== RPL7A Large ribosomal subunit protein eL8 in Macaca fascicularis ==

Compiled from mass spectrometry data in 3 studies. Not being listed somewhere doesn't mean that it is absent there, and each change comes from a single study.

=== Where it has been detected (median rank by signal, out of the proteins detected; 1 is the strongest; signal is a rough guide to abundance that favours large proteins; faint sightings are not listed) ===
- liver — no. 520 of 4300 (1 study)
- spinal cord — no. 3000 of 5200 (1 study)
- cerebral cortex — no. 3200 of 5300 (1 study)

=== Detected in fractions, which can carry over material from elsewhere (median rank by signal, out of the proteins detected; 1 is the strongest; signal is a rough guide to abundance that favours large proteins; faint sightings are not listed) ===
- cerebral cortex, synaptosomes — no. 1300 of 7900 (1 study)